== GLYMA_17G256100 (Aconitase/3-isopropylmalate dehydratase large subunit alpha/beta/alpha domain-containing protein), Glycine max ==

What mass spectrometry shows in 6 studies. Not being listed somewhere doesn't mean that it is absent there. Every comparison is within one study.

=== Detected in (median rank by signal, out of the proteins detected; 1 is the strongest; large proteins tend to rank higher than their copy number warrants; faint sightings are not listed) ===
root  rank 820 of 5500 (1 study)
leaf  rank 590 of 1900 (3 studies, 420 to 780)
tofu  rank 520 of 1300 (1 study)
radicle  rank 1200 of 3100 (1 study)